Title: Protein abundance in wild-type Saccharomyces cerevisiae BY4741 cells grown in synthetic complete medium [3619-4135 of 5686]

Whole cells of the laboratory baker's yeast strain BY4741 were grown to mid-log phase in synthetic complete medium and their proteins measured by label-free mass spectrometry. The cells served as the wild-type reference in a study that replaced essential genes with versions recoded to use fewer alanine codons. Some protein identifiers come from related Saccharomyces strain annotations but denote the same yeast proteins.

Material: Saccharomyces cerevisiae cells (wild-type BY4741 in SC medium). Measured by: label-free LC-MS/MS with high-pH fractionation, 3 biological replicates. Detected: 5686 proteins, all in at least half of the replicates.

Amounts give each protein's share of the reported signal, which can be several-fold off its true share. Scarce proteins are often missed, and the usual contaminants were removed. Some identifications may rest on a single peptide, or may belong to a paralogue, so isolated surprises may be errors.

gene name	protein name	share (ppm)
PUN1	Protein PUN1	8.4
PGS1	CDP-diacylglycerol--glycerol-3-phosphate 3-phosphatidyltransferase	8.3
DUS3_1	tRNA-dihydrouridine(47) synthase [NAD(P)(+)]	8.3
ECI1	3,2-trans-enoyl-CoA isomerase	8.3
TAF12_2	TBP-associated factor 12	8.3
STB3	Protein STB3	8.3
RTG1	Retrograde regulation protein 1	8.3
YMR106W-A	Uncharacterized protein YMR106W-A	8.3
IZH1	ADIPOR-like receptor IZH1	8.3
MAF1	Repressor of RNA polymerase III transcription MAF1	8.3
COG1	Conserved oligomeric Golgi complex subunit 1	8.3
TAD2	tRNA-specific adenosine deaminase subunit TAD2	8.3
RIM2	Mitochondrial pyrimidine nucleotide transporter RIM2	8.2
COX7	Cytochrome c oxidase subunit 7, mitochondrial	8.2
PUT4	Proline-specific permease	8.2
FAL1	ATP-dependent RNA helicase FAL1	8.2
PHM7	Phosphate metabolism protein 7	8.2
COX20	Cytochrome c oxidase assembly protein COX20, mitochondrial	8.2
YPK9	Vacuolar cation-transporting ATPase YPK9	8.2
IVY1	Protein IVY1	8.2
VIN7_10321	Ume1p	8.2
TFB3	RNA polymerase II transcription factor B subunit 3	8.1
VIK1	Vegetative interaction with Kar3p	8.1
SMC1	Structural maintenance of chromosomes protein 1	8.1
ATG1	Serine/threonine-protein kinase ATG1	8.1
LAG2	Cullin-associated NEDD8-dissociated protein 1 homolog	8.1
MRH4_2	RNA helicase	8.1
SCRG_05589	Outer spore wall protein 7	8.1
RRT6	Regulator of rDNA transcription protein 6	8.1
UTR2	Congo red hypersensitive protein 2	8
SMX3	Small nuclear ribonucleoprotein F	8
AIM36	Altered inheritance of mitochondria protein 36, mitochondrial	8
ALP1	Basic amino-acid permease	8
CSE2	Mediator of RNA polymerase II transcription subunit 9	8
ALG14	UDP-N-acetylglucosamine transferase subunit ALG14	8
SNP1	U1 small nuclear ribonucleoprotein 70 kDa homolog	8
PWP1	Periodic tryptophan protein 1	8
SEC8_2	Exocyst complex component Sec8	8
USB1	U6 snRNA phosphodiesterase 1	8
SAS10	Something about silencing protein 10	8
K7_MRP13	K7_Mrp13p	8
SNN1	Biogenesis of lysosome-related organelles complex 1 subunit SNN1	8
PFK26	6-phosphofructo-2-kinase 1	8
SSU72	RNA polymerase II subunit A C-terminal domain phosphatase SSU72	8
RRP40	Exosome complex component RRP40	8
PEP5	E3 ubiquitin-protein ligase PEP5	8
VIN7_0517	Prd1p	7.9
TMA23	Protein TMA23	7.9
BFR2	Protein BFR2	7.9
HDA2	HDA1 complex subunit 2	7.9
HSH155	U2 snRNP component HSH155	7.9
IGO1_2	mRNA stability protein	7.9
RGA2	Rga2p	7.9
FMN1	Riboflavin kinase	7.9
UTP14	U3 small nucleolar RNA-associated protein 14	7.9
PAN3	PAN2-PAN3 deadenylation complex subunit PAN3	7.9
DAP2_2	Dipeptidyl aminopeptidase	7.9
FTH1	Iron transporter FTH1	7.9
OPI10	Protein OPI10	7.9
TOR2_2	Serine/threonine-protein kinase TOR	7.9
DML1	Protein DML1	7.9
STT4	Phosphatidylinositol 4-kinase STT4	7.8
YJR008W	MEMO1 protein mho1	7.8
RAI1	Decapping nuclease RAI1	7.8
SPP41	Protein SPP41	7.8
FIS1	Mitochondrial fission 1 protein	7.8
NAB3_2	Nuclear polyadenylated RNA-binding protein 3	7.8
GRS66_009019	Uncharacterized protein	7.8
MBR1	Mitochondrial biogenesis regulation protein 1	7.8
YLR177W	Uncharacterized protein YLR177W	7.8
DAS2	Putative uridine kinase DAS2	7.8
PXP2	Peroxisomal protein 2	7.8
GIP3	GLC7-interacting protein 3	7.8
VIN7_10449	Pdh1p	7.7
TFC1_2	Tau 95 subunit of transcription factor TFIIIC	7.7
SAP1	Protein SAP1	7.7
MRP2	Small ribosomal subunit protein uS14m	7.7
AIM39	Altered inheritance of mitochondria protein 39, mitochondrial	7.7
WHI4	Protein WHI4	7.7
GCN5	Histone acetyltransferase GCN5	7.7
DOA4	Ubiquitin carboxyl-terminal hydrolase 4	7.7
RHO2	GTP-binding protein RHO2	7.7
BRL1	Nucleus export protein BRL1	7.7
CMC2_2	COX assembly mitochondrial protein	7.7
PRR1	Serine/threonine-protein kinase PRR1	7.7
KIN28	Serine/threonine-protein kinase KIN28	7.7
SDT1	Suppressor of disruption of TFIIS	7.7
OPI1	Transcriptional repressor OPI1	7.7
YDR109C	D-ribulokinase YDR109C	7.7
RTC5	Restriction of telomere capping protein 5	7.7
SRO7_2	Lethal(2) giant larvae sro7	7.7
CCE1	Cruciform cutting endonuclease 1, mitochondrial	7.7
CENPK1137D_4765	Protein kinase C-like 1	7.7
PFA4	Palmitoyltransferase PFA4	7.7
VPS27_2	Vacuolar protein sorting-associated protein 27	7.7
MCT1	Malonyl CoA-acyl carrier protein transacylase, mitochondrial	7.6
VIN7_8128	YJR111C-like protein	7.6
COX26	Cytochrome c oxidase subunit 26, mitochondrial	7.6
TSR3	18S rRNA aminocarboxypropyltransferase	7.6
DCK1	DOCK-like protein 1	7.6
HNT2	Bis(5'-adenosyl)-triphosphatase	7.6
EC1118_1L10_0298g	Polynucleotide 5'-hydroxyl-kinase GRC3	7.6
ECM32	Putative ATP-dependent RNA helicase ECM32	7.6
ACF4	Assembly-complementing factor 4	7.6
COQ4	Ubiquinone biosynthesis protein COQ4, mitochondrial	7.6
APL1_2	AP complex subunit beta	7.6
YEH2	Sterol esterase 2	7.6
PAF1	RNA polymerase II-associated protein 1	7.6
MIX14	Mitochondrial intermembrane space cysteine motif-containing protein MIX14	7.6
UTP25	U3 small nucleolar RNA-associated protein 25	7.5
YPT53	GTP-binding protein YPT53	7.5
GPI8	GPI-anchor transamidase	7.5
PWP1_2	rRNA-processing protein	7.5
PDH1	Probable 2-methylcitrate dehydratase	7.5
VIN7_10398	Lge1p	7.5
FLC1	Flavin carrier protein 1	7.5
DUS4_1	tRNA-dihydrouridine synthase	7.5
ATG44	Mitofissin	7.5
PMT3	Dolichyl-phosphate-mannose--protein mannosyltransferase 3	7.5
UTP11	U3 small nucleolar RNA-associated protein 11	7.5
MUP1_2	Methionine permease	7.5
YAP1801	Clathrin coat assembly protein AP180A	7.5
DIB1	Spliceosomal protein DIB1	7.5
GAL83	SNF1 protein kinase subunit beta-3	7.4
CLD1	Cardiolipin-specific deacylase 1, mitochondrial	7.4
VIN7_7307	GTP-binding protein	7.4
FMC1	ATP synthase assembly factor FMC1, mitochondrial	7.4
TDA2	Topoisomerase I damage affected protein 2	7.4
TFA1	Transcription initiation factor IIE subunit alpha	7.4
VTA1	Vacuolar protein sorting-associated protein VTA1	7.4
COQ9	Ubiquinone biosynthesis protein COQ9, mitochondrial	7.4
VIN7_9607	Por1p	7.4
RNT1_2	ribonuclease III	7.4
VIN7_7030	YGL159W-like protein	7.4
FUS3	Mitogen-activated protein kinase FUS3	7.3
SHQ1_2	Hsp90 cochaperone shq1	7.3
MGS1	DNA-dependent ATPase MGS1	7.3
TUB4	Tubulin gamma chain	7.3
VIN7_6438	Protein BCP1	7.3
MSW1	Tryptophan--tRNA ligase, mitochondrial	7.3
YGL108C	Uncharacterized protein YGL108C	7.3
STR2	Cystathionine gamma-synthase	7.3
VPS28	Vacuolar protein sorting-associated protein 28	7.3
SPB1	27S pre-rRNA (guanosine(2922)-2'-O)-methyltransferase	7.2
APS2	AP-2 complex subunit sigma	7.2
VIN7_1776	Mig1p	7.2
SMD3	Small nuclear ribonucleoprotein Sm D3	7.2
SIR3	Regulatory protein SIR3	7.2
RRP36	rRNA biogenesis protein RRP36	7.2
NPL6	Chromatin structure-remodeling complex subunit RSC7	7.2
ASI3	Probable ERAD-associated E3 ubiquitin-protein ligase ASI1	7.2
HER1	HMG2-induced ER-remodeling protein 1	7.2
MTO1	Mitochondrial translation optimization protein 1	7.2
CMC4	Cx9C motif-containing protein 4, mitochondrial	7.2
GAL3	Protein GAL3	7.1
IES3	Ino eighty subunit 3	7.1
IES4	Ino eighty subunit 4	7.1
APM4_2	Clathrin associated protein complex medium subunit	7.1
BMS1	Ribosome biogenesis protein BMS1	7.1
ADP1	Probable ATP-dependent permease	7.1
GRS66_008911	Tr-type G domain-containing protein	7.1
UTR1	NAD(+) kinase	7.1
RTP1	RNA polymerase II assembly factor RTP1	7.1
VIN7_9150	YMR090W-like protein	7.1
TLG2	t-SNARE affecting a late Golgi compartment protein 2	7.1
YGR127W	Uncharacterized protein YGR127W	7.1
SYC1	Protein SYC1	7.1
MXR2	Peptide methionine sulfoxide reductase 2	7.1
ALG7	UDP-N-acetylglucosamine--dolichyl-phosphate N-acetylglucosaminephosphotransferase	7.1
ATG18	Autophagy-related protein 18	7.1
EFM1_2	Protein-lysine N-methyltransferase	7.1
PPZ1	Serine/threonine-protein phosphatase PP-Z1	7.1
PAC2	Protein PAC2	7.1
GYP7	GTPase-activating protein GYP7	7.1
SMM1_2	tRNA-dihydrouridine synthase	7.1
UTP18	U3 small nucleolar RNA-associated protein 18	7
LAS21	GPI ethanolamine phosphate transferase 2	7
VIN7_8459	Ktr2p	7
K7_KCC4	non-specific serine/threonine protein kinase	7
IDP3	Isocitrate dehydrogenase [NADP]	7
VIN7_8526	Ent4p	7
AIM3	Altered inheritance of mitochondria protein 3	7
UIP5	Protein UIP5	7
VIN7_6844	Ubiquitin thioesterase OTU	7
TSC10	3-ketodihydrosphingosine reductase TSC10	7
GTR2	GTP-binding protein GTR2	7
FAD1	Flavin adenine dinucleotide synthase	7
RTK1	Probable serine/threonine-protein kinase RTK1	7
VIN7_6533	Ugo1p	7
YGL185C	Putative 2-hydroxyacid dehydrogenase YGL185C	7
HBT1	Protein HBT1	7
TVP23	Golgi apparatus membrane protein TVP23	7
IOC3	ISWI one complex protein 3	6.9
KTR7	Probable mannosyltransferase KTR7	6.9
FMP40	Protein adenylyltransferase SelO, mitochondrial	6.9
MRPL10_2	YmL10	6.9
RSF1	Respiration factor 1	6.9
SDS3	Transcriptional regulatory protein SDS3	6.9
PSR2	Probable phosphatase PSR2	6.9
GDH3	NADP-specific glutamate dehydrogenase 2	6.9
IAH1_2	Isoamyl acetate-hydrolyzing esterase	6.9
YBL039W-B	Uncharacterized protein YBL039W-B	6.9
PSF3	DNA replication complex GINS protein PSF3	6.9
UGO1	Mitochondrial fusion and transport protein UGO1	6.9
KTD1	Protein-toxin resistance protein KTD1	6.9
XBP1	Transcriptional repressor XBP1	6.8
OCA1	Putative tyrosine-protein phosphatase OCA1	6.8
TRS33	Trafficking protein particle complex subunit 33	6.8
CTF4_2	Chromatin-binding protein ctf4	6.8
HPC2	Histone promoter control protein 2	6.8
GPM3	Phosphoglycerate mutase 3	6.8
SHG1	COMPASS component SHG1	6.8
CYT2	Holocytochrome-c1 synthase	6.8
NBP35	Cytosolic Fe-S cluster assembly factor NBP35	6.8
YNL195C	Uncharacterized protein YNL195C	6.8
ATF2	Alcohol O-acetyltransferase 2	6.8
CWC15	Pre-mRNA-splicing factor CWC15	6.8
DRS2_2	Phospholipid-transporting ATPase	6.8
NAT2	Putative N-terminal acetyltransferase 2	6.7
TOF1	Topoisomerase 1-associated factor 1	6.7
BNA7_2	Kynurenine formamidase	6.7
SAM37	Sorting assembly machinery 37 kDa subunit	6.7
HRK1	Serine/threonine-protein kinase HRK1	6.7
MET14	Adenylyl-sulfate kinase	6.7
ERP5	Protein ERP5	6.7
TRM12_1	tRNA wybutosine-synthesizing protein 2	6.7
ATP10	Mitochondrial ATPase complex subunit ATP10	6.7
OAR1	3-oxoacyl-[acyl-carrier-protein] reductase	6.6
SAF1	SCF-associated factor 1	6.6
MBP1	Transcription factor MBP1	6.6
DCW1	Mannan endo-1,6-alpha-mannosidase DCW1	6.6
MRPL38	Large ribosomal subunit protein uL14m	6.6
DNF2_4	Phospholipid-transporting ATPase	6.6
PEX1	Peroxisomal ATPase PEX1	6.6
NUF2	Kinetochore protein NUF2	6.6
ESL2	EST/SMG-like protein 2	6.6
YLR363W-A	Uncharacterized protein YLR363W-A	6.6
YJL049W	Uncharacterized protein YJL049W	6.6
SRC1	Inner nuclear membrane protein SRC1	6.6
YJU2	Splicing factor YJU2	6.6
LRG1	Rho-GTPase-activating protein LRG1	6.6
APC4	Anaphase-promoting complex subunit 4	6.6
AGP1	General amino acid permease AGP1	6.6
MRS1	Mitochondrial RNA-splicing protein MRS1	6.6
JJJ3	Diphthamide biosynthesis protein 4	6.6
HIR2	Protein HIR2	6.6
DBF20	Serine/threonine-protein kinase DBF20	6.6
FLC3	Putative flavin carrier protein 3	6.5
TOR2	Serine/threonine-protein kinase TOR2	6.5
BTT1	Nascent polypeptide-associated complex subunit beta-2	6.5
VIN7_8462	Oleate activated transcription factor 3	6.5
GYP7_2	GTPase activating protein	6.5
ATG39	Autophagy-related protein 39	6.5
GCN2	eIF-2-alpha kinase GCN2	6.5
IRE1	Serine/threonine-protein kinase/endoribonuclease IRE1	6.5
PSK2_2	non-specific serine/threonine protein kinase	6.5
PRP24	U4/U6 snRNA-associated-splicing factor PRP24	6.5
EC1118_1P2_5204g	DNA polymerase epsilon subunit B	6.5
BCS1	Mitochondrial chaperone BCS1	6.5
VIN7_5779	Saf1p	6.4
HAL5	Serine/threonine-protein kinase HAL5	6.4
BI2	Cytochrome b mRNA maturase bI2	6.4
YML020W	Uncharacterized protein YML020W	6.4
NUD1_2	Protein nud1	6.4
MSF1	Phenylalanine--tRNA ligase, mitochondrial	6.4
ODC1_2	Mitochondrial 2-oxoadipate and 2-oxoglutarate transporter	6.4
SFT1	Protein transport protein SFT1	6.4
DMA1	E3 ubiquitin-protein ligase DMA1	6.4
TAF10	SAGA complex/transcription factor TFIID complex subunit TAF10	6.4
PRM8	Pheromone-regulated membrane protein 8	6.4
UBP12	Ubiquitin carboxyl-terminal hydrolase 12	6.4
YNL234W	Uncharacterized globin-like protein YNL234W	6.4
TDA1	Serine/threonine-protein kinase TDA1	6.4
YKL187C	Uncharacterized protein YKL187C	6.4
STE50	Protein STE50	6.3
RRP17	Ribosomal RNA-processing protein 17	6.3
SYN8	Syntaxin-8	6.3
OXR1	Oxidation resistance protein 1	6.3
PKC1_2	Protein kinase C-like 1	6.3
THG1	tRNA(His) guanylyltransferase	6.3
PTC4	Protein phosphatase 2C homolog 4	6.3
MGR1	Mitochondrial inner membrane i-AAA protease complex subunit MGR1	6.3
E9PA26	Yeast PHO4 gene mutated by in vitro mutagenesis	6.3
TIM11_2	ATP synthase F(0) complex subunit e, mitochondrial	6.3
PPH3	Serine/threonine-protein phosphatase 4 catalytic subunit	6.3
ARO10	Transaminated amino acid decarboxylase	6.3
VIN7_7158	Pdr1p	6.3
YER152C	Uncharacterized protein YER152C	6.3
YGR017W	Uncharacterized protein YGR017W	6.3
CHZ1	Histone H2A.Z-specific chaperone CHZ1	6.3
YDR415C	Probable aminopeptidase YDR415C	6.2
TIM21	Mitochondrial import inner membrane translocase subunit TIM21	6.2
TPO5	Polyamine transporter TPO5	6.2
YRB30	Ran-specific GTPase-activating protein 30	6.2
GIP2	GLC7-interacting protein 2	6.2
YOR1	Oligomycin resistance ATP-dependent permease YOR1	6.2
OCA2	Tyrosine-protein phosphatase-like protein OCA2	6.2
FCY2	Purine-cytosine permease FCY2	6.2
AVT3	Vacuolar amino acid transporter 3	6.2
SAM50_2	Sam50-like protein	6.2
SGF73	SAGA complex subunit SGF73	6.2
DNF3	Probable phospholipid-transporting ATPase DNF3	6.2
NCA2	Nuclear control of ATPase protein 2	6.2
VIN7_6075	E3 ubiquitin protein ligase	6.2
MSY1_1	Tyrosine--tRNA ligase	6.2
MSN2	Zinc finger protein MSN2	6.2
BAS1	Myb-like DNA-binding protein BAS1	6.2
MMS1	E3 ubiquitin-protein ligase linker protein MMS1	6.1
ATG21	Autophagy-related protein 21	6.1
ADA2_2	Transcriptional adapter 2	6.1
MRPL16	Large ribosomal subunit protein uL16m	6.1
MSB3	GTPase-activating protein GYP3	6.1
MRPL27	Large ribosomal subunit protein mL41	6.1
UBC12	NEDD8-conjugating enzyme UBC12	6.1
RIM15_2	non-specific serine/threonine protein kinase	6.1
SEC63_2	Secretory subunit	6.1
FYV4	Small ribosomal subunit protein mS41	6.1
RGP1	Guanine nucleotide exchange factor subunit RGP1	6.1
HYM1	Protein HYM1	6.1
UBP5	Ubiquitin carboxyl-terminal hydrolase 5	6.1
SIW14	Inositol diphosphatase SIW14	6.1
PDC2	Protein PDC2	6.1
NKP1	Inner kinetochore subunit NKP1	6.1
YPR022C	Zinc finger protein YPR022C	6.1
ZRT2	Zinc-regulated transporter 2	6.1
MDM12	Mitochondrial distribution and morphology protein 12	6.1
FAA2	Long-chain-fatty-acid--CoA ligase 2	6.1
TOM70_2	TOM (Translocase of outer membrane) complex component	6
RAD51	DNA repair protein RAD51	6
K7_MTR10	K7_Mtr10p	6
AQR1	Probable transporter AQR1	6
CUE3	RQC trigger complex subunit CUE3	6
TFC4	Transcription factor tau 131 kDa subunit	6
APM2	Adaptin medium chain homolog APM2	6
NAB3	Nuclear polyadenylated RNA-binding protein 3	6
VSB1	Vacuolar basic amino acid transporter VSB1	6
BUD31	Pre-mRNA-splicing factor BUD31	6
TRS20	Trafficking protein particle complex subunit 20	6
ASM4	Nucleoporin ASM4	6
CEF1_2	Pre-mRNA-splicing factor CEF1	6
IFM1	Translation initiation factor IF-2, mitochondrial	6
RRM3	ATP-dependent DNA helicase RRM3	6
SET1	Histone-lysine N-methyltransferase, H3 lysine-4 specific	6
YKL065W-A	Uncharacterized protein YKL065W-A	6
NUT2	Mediator of RNA polymerase II transcription subunit 10	6
KTI11	Diphthamide biosynthesis protein 3	5.9
SNX41	Sorting nexin-41	5.9
SMY1	Kinesin-related protein SMY1	5.9
PRP9	Pre-mRNA-splicing factor PRP9	5.9
SCY1	Protein kinase-like protein SCY1	5.9
KEX1	Pheromone-processing carboxypeptidase KEX1	5.9
EPS1_2	Protein disulfide isomerase eps1	5.9
GLO4	Hydroxyacylglutathione hydrolase, mitochondrial	5.9
YER034W	Uncharacterized protein YER034W	5.9
KCC4	non-specific serine/threonine protein kinase	5.9
CTP1	Tricarboxylate transport protein	5.9
ODC1	Mitochondrial 2-oxodicarboxylate carrier 1	5.9
PFA3	Palmitoyltransferase PFA3	5.8
CDC16	Anaphase-promoting complex subunit CDC16	5.8
PEP12	Syntaxin PEP12	5.8
CAF120	CCR4-NOT transcriptional complex subunit CAF120	5.8
SPT14	Phosphatidylinositol N-acetylglucosaminyltransferase GPI3 subunit	5.8
YDR262W	FAS1 domain-containing protein YDR262W	5.8
CSG2	Mannosyl phosphorylinositol ceramide synthase regulatory protein CSG2	5.8
HIR3	Histone transcription regulator 3	5.8
RDS3	Pre-mRNA-splicing factor RDS3	5.8
GRS66_006895	Uncharacterized protein	5.8
OXA1	Mitochondrial inner membrane protein OXA1	5.8
HMX1	Heme-binding protein HMX1	5.8
RDH54	DNA repair and recombination protein RDH54	5.8
COQ10	Coenzyme Q-binding protein COQ10, mitochondrial	5.8
MRPL32	Large ribosomal subunit protein bL32m	5.8
VIN7_5774	non-specific serine/threonine protein kinase	5.8
VIN7_8434	Phospholipase	5.8
DSC3	DSC E3 ubiquitin ligase complex subunit 3	5.8
VIN7_6127	Rmd1p	5.8
YHR140W	UPF0641 membrane protein YHR140W	5.7
MSK1	Lysine--tRNA ligase, mitochondrial	5.7
YPL077C	Uncharacterized protein YPL077C	5.7
SAN1	Protein SAN1	5.7
VPS3	Vacuolar protein sorting-associated protein 3	5.7
UBX2_2	UBX domain-containing protein 2	5.7
TMC1	AN1-type zinc finger protein TMC1	5.7
SLH1_2	Hydrophobin	5.7
MEH1	Protein MEH1	5.7
STB3_2	DNA-binding proteins Bright/BRCAA1/RBP1 and proteins containing BRIGHT domain	5.7
COG7	Conserved oligomeric Golgi complex subunit 7	5.7
MSO1	Protein MSO1	5.7
VID22	Vacuolar import and degradation protein 22	5.7
GPX1	Glutathione peroxidase-like peroxiredoxin 1	5.7
RIM4	Meiotic activator RIM4	5.7
SEC8	Exocyst complex component SEC8	5.7
MIM1	Mitochondrial import protein 1	5.7
MRH4	ATP-dependent RNA helicase MRH4, mitochondrial	5.6
OMA1	Mitochondrial metalloendopeptidase OMA1	5.6
IKS1	Probable serine/threonine-protein kinase IKS1	5.6
MAG2	E3 ubiquitin-protein ligase MAG2	5.6
KIP3	Kinesin-like protein KIP3	5.6
DAD3	DASH complex subunit DAD3	5.6
TGL5	Triacylglycerol lipase 5	5.6
MRPL16_2	Mitochondrial ribosomal large subunit component	5.6
YFR035W-A	Uncharacterized protein YFR035W-A	5.6
SPC72	Gamma tubulin complex adapter SPC72	5.6
CAT8	Regulatory protein CAT8	5.6
DUO1	DASH complex subunit DUO1	5.6
TOH1	Probable circularly permuted 1,3-beta-glucanase YJL171C	5.6
SHQ1	Protein SHQ1	5.6
MRPL50	Large ribosomal subunit protein bL9m	5.6
MIG2	Regulatory protein MIG2	5.6
VTS1	RNA-binding protein VTS1	5.6
YPK2	Serine/threonine-protein kinase YPK2/YKR2	5.6
DSS4	Protein DSS4	5.6
SHE9	Sensitive to high expression protein 9, mitochondrial	5.6
PAH1	Phosphatidic acid phosphohydrolase 1	5.5
VIN7_7025	Yrb30p	5.5
VIN7_9012	Endoplasmic reticulum-Golgi intermediate compartment protein	5.5
ACE2	Metallothionein expression activator	5.5
GRX8	Glutaredoxin-8	5.5
YSH1	Endoribonuclease YSH1	5.5
CIN1	Chromosome instability protein 1	5.5
SLO1	SCOCO-like protein 1	5.5
SRB4	Mediator of RNA polymerase II transcription subunit 17	5.5
POP1	Ribonucleases P/MRP protein subunit POP1	5.5
GRS66_003668	Uncharacterized protein	5.5
ATG32	Autophagy-related protein 32	5.5
RAF1	Trans-acting factor D	5.5
PET191	Mitochondrial protein PET191	5.5
FCP1_2	RNA polymerase II subunit A C-terminal domain phosphatase	5.5
YFT2	Acyl-coenzyme A diphosphatase YFT2	5.5
PRP40	Pre-mRNA-processing protein PRP40	5.5
VIN7_9358	Tgl3p	5.5
PHO3	Constitutive acid phosphatase	5.5
IRC6	Increased recombination centers protein 6	5.5
ORT1	Mitochondrial ornithine transporter 1	5.5
PRP39	Pre-mRNA-processing factor 39	5.5
YJL218W	Putative acetyltransferase YJL218W	5.5
HPR1	THO complex subunit HPR1	5.5
TPK1	cAMP-dependent protein kinase type 1	5.5
CTK3	CTD kinase subunit gamma	5.5
VIN7_7245	YGR093W-like protein	5.4
TGL3	Triacylglycerol lipase 3	5.4
HSV2	SVP1-like protein 2	5.4
RKM2	Ribosomal lysine N-methyltransferase 2	5.4
PEX4	Ubiquitin-conjugating enzyme E2-21 kDa	5.4
MUD1	U1 small nuclear ribonucleoprotein A	5.4
HFI1	SAGA complex subunit HFI1	5.4
ECM22	Sterol regulatory element-binding protein ECM22	5.4
PEX7	Peroxisomal targeting signal 2 receptor	5.4
RAM1	Protein farnesyltransferase subunit beta	5.4
YGR201C	Putative elongation factor 1 gamma homolog	5.4
SPC25	Kinetochore protein SPC25	5.4
VIN7_9923	Gyp1p	5.4
PRP11	Pre-mRNA-splicing factor PRP11	5.4
RAD26	DNA repair and recombination protein RAD26	5.4
KHA1	K(+)/H(+) antiporter 1	5.3
MED11	Mediator of RNA polymerase II transcription subunit 11	5.3
AAC1	ADP,ATP carrier protein 1	5.3
BNA2	Indoleamine 2,3-dioxygenase	5.3
USA1	U1 SNP1-associating protein 1	5.3
EGO2	Protein EGO2	5.3
POP3	Ribonucleases P/MRP protein subunit POP3	5.3
SMK1	Sporulation-specific mitogen-activated protein kinase SMK1	5.3
GIS1	Transcriptional activator/repressor GIS1	5.3
VIN7_7204	Phosphatidate cytidylyltransferase, mitochondrial	5.3
ATG2	Autophagy-related protein 2	5.3
TMN2	Transmembrane 9 superfamily member 2	5.3
AIM25	Altered inheritance rate of mitochondria protein 25	5.3
QCR6	Cytochrome b-c1 complex subunit 6, mitochondrial	5.3
YGR237C	Uncharacterized protein YGR237C	5.3
ROY1	Non-SCF-type F-box protein ROY1	5.3
SCY_1267	Succinate dehydrogenase assembly factor 1, mitochondrial	5.3
MSD1	Aspartate--tRNA ligase, mitochondrial	5.3
ECM21_2	Plasma membrane proteins endocytosis	5.3
YEA6_2	NAD+ transporter	5.3
INN1	Ingression protein 1	5.2
CTM1	Cytochrome c lysine N-methyltransferase 1	5.2
RQT4	RQC trigger complex subunit RQT4	5.2
KRE5_2	Killer toxin resistant protein	5.2
ZIM17	Mitochondrial protein import protein ZIM17	5.2
GPI14	GPI mannosyltransferase 1	5.2
C1Q_04203	YIL161W-like protein	5.2
IRC20	Uncharacterized ATP-dependent helicase IRC20	5.2
MTF1	Mitochondrial transcription factor 1	5.2
VIN7_7714	Qdr2p	5.2
RAX1	Bud site selection protein RAX1	5.2
MNL2	Putative endoplasmic reticulum mannosidase MNL2	5.2
AIF1	Apoptosis-inducing factor 1	5.2
PXA2	Peroxisomal long-chain fatty acid import protein 1	5.2
LIP2	Octanoyltransferase, mitochondrial	5.1
PKP1	[Pyruvate dehydrogenase (acetyl-transferring)] kinase 1, mitochondrial	5.1
VIN7_9701	Mso1p	5.1
CTS2	Sporulation-specific chitinase 2	5.1
PHO23	Transcriptional regulatory protein PHO23	5.1
THI6	Thiamine biosynthetic bifunctional enzyme	5.1
VIN7_7195	Mitochondrial import inner membrane translocase subunit Tim21	5.1
NBP2	NAP1-binding protein 2	5.1
ATE1	Arginyl-tRNA--protein transferase 1	5.1
GRS66_005866	ABC transporter domain-containing protein	5.1
AIM22	Putative lipoate-protein ligase A	5.1
CWC23	Pre-mRNA-splicing factor CWC23	5.1
RAV2	Regulator of V-ATPase in vacuolar membrane protein 2	5.1
YBR255C-A	Uncharacterized protein YBR255C-A	5.1
APJ1	J domain-containing protein APJ1	5.1
VPS36	Vacuolar protein-sorting-associated protein 36	5.1
FDO1	Protein FDO1	5.1
MEP1	Ammonium transporter MEP1	5.1
MRS4	Mitochondrial RNA-splicing protein MRS4	5.1
SPT2	Protein SPT2	5.1
AUR1	Inositol phosphorylceramide synthase catalytic subunit AUR1	5.1
MHF1	Inner kinetochore subunit MHF1	5.1
DGK1	CTP-dependent diacylglycerol kinase 1	5.1
SPC1	Signal peptidase complex subunit 1	5.1
MTM1_1	Carrier protein, mitochondrial	5.1
VIN7_7400	Hua1p	5.1
ATP20	ATP synthase subunit g, mitochondrial	5.1
IRR1	Cohesin subunit SCC3	5.1
ATG26	Sterol 3-beta-glucosyltransferase	5